ELN (Elastin) in Homo sapiens

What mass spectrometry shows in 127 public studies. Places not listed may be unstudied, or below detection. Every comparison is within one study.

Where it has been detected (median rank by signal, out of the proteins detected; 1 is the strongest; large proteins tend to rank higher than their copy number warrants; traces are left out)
thoracic aorta — rank 210 of 6800 (1 study)
gastric tumor stroma — rank 170 of 1500 (1 study)
heart — rank 310 of 4200 (3 studies, 280 to 380)
arterial media — rank 130 of 670 (1 study)
lung tumor — rank 470 of 5300 (2 studies, 370 to 580)
temporal artery — rank 450 of 4200 (1 study)
occipital artery — rank 480 of 4200 (1 study)
trigeminal ganglion — rank 420 of 2300 (1 study)
lung fibroblasts on scaffold — rank 180 of 390 (1 study)
spleen — rank 550 of 3200 (1 study)
pancreatic tumor stroma — rank 470 of 1900 (1 study)
pancreatic stroma — rank 480 of 2000 (1 study)
fibroblastic foci — rank 520 of 2000 (2 studies, 390 to 640)
aortic valve — rank 730 of 3800 (1 study)
mature scar — rank 450 of 1400 (1 study)
coronary artery — rank 380 of 880 (1 study)
intracranial artery — rank 270 of 420 (1 study)
blood serum — rank 490 of 1300 (1 study)
gastric tumor tissue immune cells — rank 580 of 1600 (1 study)
kidney tubulointerstitium — rank 1200 of 6800 (1 study)
alveoli — rank 560 of 1400 (1 study)
endothelial colony forming cells — rank 1500 of 8300 (1 study)
retinal pigment epithelium — rank 1400 of 7100 (1 study)
skin — rank 1000 of 3700 (3 studies, 460 to 2000)
anus — rank 940 of 2600 (1 study)
cerebrospinal fluid — rank 640 of 1100 (2 studies, 500 to 770)
femoral artery — rank 1200 of 3600 (1 study)
lung alveoli — rank 870 of 1700 (1 study)
dermal fibroblasts — rank 1600 of 5800 (4 studies, 1300 to 2700)
skin fibroblasts — rank 1300 of 3800 (5 studies, 610 to 2700)
lung — rank 1100 of 2600 (5 studies, 200 to 3500)
olfactory mucosa — rank 1300 of 3300 (1 study)
exocrine pancreas parenchyma — rank 1700 of 5900 (1 study)
tear fluid — rank 1000 of 2100 (2 studies, 420 to 1600)
neutrophils — rank 1700 of 5000 (1 study)
left atrial appendage — rank 1100 of 2200 (1 study)
adrenal gland — rank 2000 of 6900 (2 studies, 1300 to 2700)
melanoma tumor — rank 1300 of 2700 (1 study)
urinary bladder — rank 1700 of 4600 (1 study)
myocardium — rank 1500 of 2800 (1 study)
iPSC-derived retinal pigment epithelium — rank 2500 of 7600 (1 study)
coronary artery smooth muscle cells — rank 1800 of 3800 (1 study)
breast tumor — rank 2100 of 4900 (1 study)
pancreatic tumor epithelium — rank 1700 of 3200 (1 study)
mitral valve — rank 1700 of 3000 (1 study)
colorectal tumor — rank 2900 of 8000 (2 studies, 2600 to 3200)
skeletal muscle — rank 1800 of 3200 (3 studies, 1200 to 3300)
pancreatic tumor — rank 1700 of 2600 (3 studies, 1500 to 2800)
Merkel cell carcinoma xenograft tumor (Homo sapiens with Mus musculus) — rank 3400 of 11000 (1 study)
breast — rank 2100 of 4200 (2 studies, 540 to 3800)
carotid atherosclerotic plaque — rank 1800 of 3000 (2 studies, 880 to 2800)
left atrium — rank 2400 of 5300 (1 study)
right atrial appendage — rank 2100 of 3900 (1 study)
brown adipocytes — rank 1900 of 3100 (1 study)
left ventricle — rank 2800 of 6200 (3 studies, 2300 to 4900)
tumor — rank 2900 of 6200 (1 study)
iPSC-derived astrocytes — rank 3100 of 6800 (3 studies, 2800 to 3900)
HFF-1 cells — rank 2800 of 5400 (1 study)
honeycomb cyst airway — rank 2300 of 3500 (1 study)
cortical organoids — rank 2700 of 4800 (1 study)
cardiac fibroblasts — rank 2500 of 3900 (1 study)
osteoblasts — rank 3300 of 7100 (1 study)
iPSC-derived dopaminergic neurons — rank 3800 of 8800 (1 study)
heart left ventricle — rank 3300 of 6800 (2 studies, 1700 to 4900)
HFFF-TERT fibroblasts (Homo sapiens with Human betaherpesvirus 5) — rank 3200 of 6200 (1 study)
cerebral organoids — rank 3400 of 6900 (2 studies, 2400 to 4400)
foreskin fibroblasts — rank 2800 of 4800 (1 study)
medulloblastoma — rank 3700 of 7700 (2 studies, 3600 to 3800)
medulloblastoma tumor — rank 3900 of 8300 (1 study)
oral squamous cell carcinoma — rank 2900 of 4600 (1 study)
colorectal adenoma — rank 3100 of 5200 (2 studies, 3000 to 3300)
esophagus — rank 3400 of 5900 (2 studies, 3200 to 3700)
right atrium — rank 3500 of 5200 (1 study)
glioblastoma — rank 4000 of 6400 (3 studies, 1100 to 4900)
bone marrow mesenchymal stromal cells — rank 4000 of 5800 (1 study)
iPSC-derived cardiomyocytes — rank 5700 of 11000 (1 study)
iPSC-derived astrocytes (Homo sapiens with JC polyomavirus) — rank 4800 of 7600 (1 study)

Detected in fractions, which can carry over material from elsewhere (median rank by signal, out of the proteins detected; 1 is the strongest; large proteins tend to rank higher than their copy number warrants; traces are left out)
lung, extracellular matrix — rank 33 of 320 (1 study)
brain tumor, extracellular matrix — rank 36 of 340 (1 study)
lung scaffold, decellularized extracellular matrix — rank 75 of 480 (1 study)
dermal fibroblasts, extracellular matrix — rank 160 of 1400 (1 study)
stem cells from human exfoliated deciduous teeth, culture medium — rank 220 of 2100 (1 study)
cerebrospinal fluid, bead-enriched fraction — rank 180 of 1300 (1 study)
adipocytes, culture medium — rank 240 of 1600 (1 study)
wound fluid, peptide fraction (<30 kDa filtrate) — rank 200 of 840 (1 study)
iPSC-derived astrocytes, culture medium — rank 390 of 3100 (1 study)
adipose-derived mesenchymal stromal cells, culture medium — rank 460 of 3700 (2 studies, 240 to 680)
lung, insoluble fraction — rank 310 of 1400 (1 study)
iPSC-derived astrocytes, extracellular vesicles — rank 680 of 2700 (1 study)
myotubes, culture medium — rank 680 of 2500 (1 study)

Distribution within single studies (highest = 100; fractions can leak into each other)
foreskin fibroblasts 100, embryoid bodies 20, embryonic stem cells 18
foreskin fibroblasts 100, embryoid bodies 22, embryonic stem cells 17
white adipose tissue 100, stromal vascular fraction 46
gastric tumor stroma 100, gastric tumor tissue immune cells 22

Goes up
osteogenic induction for 14 days vs growth medium (day 0), mock control cells [human ASC/TERT1 adipose-derived mesenchymal stem cells carrying an empty vector]: quantified only in mock day 14 (n=3)
osteogenic induction for 14 days vs growth medium (day 0), control shRNA cells [human ASC/TERT1 adipose-derived mesenchymal stem cells carrying a control shRNA vector]: quantified only in shCtrl day 14 (n=3)
pro-fibrotic conditions (no bFGF, higher seeding density) vs control (bFGF) [decellularized extracellular matrix deposited by iPSC-derived cardiac fibroblasts]: 33-fold (n=3)
TGFb1 (20 ng/ml, 5 h) vs untreated, both with control siRNA [conditioned medium of immortalized Duchenne muscular dystrophy human myotubes]: 5.5-fold (n=3)
TGFb1 (20 ng/ml, 5 h) vs untreated, both with SETDB1 knockdown [conditioned medium of immortalized Duchenne muscular dystrophy human myotubes]: 3.4-fold (n=3)
retinoic acid in 3% FBS for 6 days vs undifferentiated [human SH-SY5Y neuroblastoma cells]: 2.6-fold (n=3)
Sertoli cell only syndrome vs obstructive azoospermia with normal spermatogenesis [formalin-fixed paraffin-embedded testis biopsies from men with azoospermia]: 6.7-fold (n=9)

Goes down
HSL siRNA knockdown vs control GFP siRNA [conditioned medium of human adipocytes differentiated in culture from adipose-derived stem cells]: 2.6-fold (n=8)
adrenocortical tumour vs normal adrenal tissue [adrenal gland tissue from children]: 6.1-fold (n=32)
triple-negative breast tumor vs matched adjacent non-tumor tissue [surgically resected breast tissue from patients with triple-negative breast cancer]: 3.2-fold (n=9)
doxycycline-induced EWSR1-ERG knockdown vs untreated [human CHLA-25 Ewing sarcoma cells with doxycycline-inducible EWSR1-ERG shRNA]: 3.3-fold (n=3)
HCMV infection (48 h) vs mock, in wild-type cells [human HFF-1 foreskin fibroblasts]: 3.2-fold (n=4)
HCMV infection (72 h) vs mock, in wild-type cells [human HFF-1 foreskin fibroblasts]: 4-fold (n=4)
DMAG-17 (3 days) vs untreated [proliferative early-passage human IMR90 lung fibroblasts]: quantified only in untreated (n=3)
serum starvation (0.01% FBS, 1 day) vs complete medium [proliferative early-passage human IMR90 lung fibroblasts]: quantified only in untreated (n=3)
iPSC 201B7 vs parental dermal fibroblasts [human induced pluripotent stem cells 201B7 vs human dermal fibroblasts HDF1388 in culture]: quantified only in Fibroblasts (n=3)
TNFα and IL-1β stimulation (14 days) vs unstimulated [small extracellular vesicles from the supernatant of human iPSC-derived astrocytes]: 5.5-fold (n=5)
large cell carcinoma vs adenocarcinoma [early-stage non-small cell lung cancer tumours]: 1.5-fold (n=22)
12 h after enzymatic dissociation vs undissociated monolayer [human induced pluripotent stem cell-derived retinal pigment epithelium monolayers]: 5.4-fold (n=3)
48 h after enzymatic dissociation vs undissociated monolayer [human induced pluripotent stem cell-derived retinal pigment epithelium monolayers]: 5.1-fold (n=3)
10 µM TBBPA vs DMSO (8 days) [in vitro differentiated human SGBS adipocytes]: 2-fold (n=4)
10 µM TBBPS vs DMSO (8 days) [in vitro differentiated human SGBS adipocytes]: 1.8-fold (n=4)
10 µM TCBPA vs DMSO (8 days) [in vitro differentiated human SGBS adipocytes]: 2.2-fold (n=4)
differentiation for 10 days vs undifferentiated, wild type [human SH-SY5Y neuroblastoma cells]: quantified only in WT undifferentiated (n=3)

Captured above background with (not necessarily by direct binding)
guanidine-extracted ECM-enriched fraction vs tissue lysis buffer soluble fraction [engineered vascular tissues (fibrin-based 3D hydrogels) from primary human aortic smooth muscle cells, deglycosylated]: 5.1-fold (n=7)

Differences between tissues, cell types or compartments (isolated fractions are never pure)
epithelium overlying fibroblastic foci vs IPF alveoli [laser-capture microdissected formalin-fixed lung tissue from humans]: 4.3-fold lower (n=11)
fibroblastic foci vs IPF alveoli [laser-capture microdissected formalin-fixed lung tissue from humans]: 2.1-fold higher (n=12)
foreskin fibroblasts vs H9 embryonic stem cells [Homo sapiens]: 5.6-fold higher (n=3)
foreskin fibroblasts vs HS980 embryonic stem cells [Homo sapiens]: 5.7-fold higher (n=3)
tumor cell regions vs cancer-associated fibroblast regions [Homo sapiens]: quantified only in CAFs (n=3)
yellow vs red HAVOC partition [FFPE IDH-wild-type glioblastoma tissue sections]: 1.7-fold higher (n=3)
blood vessels vs alveoli [laser-microdissected formalin-fixed paraffin-embedded lung sections from people with idiopathic pulmonary fibrosis]: 13-fold higher (n=3)
stroma vs tumor epithelium [Homo sapiens]: 5.8-fold higher (n=15)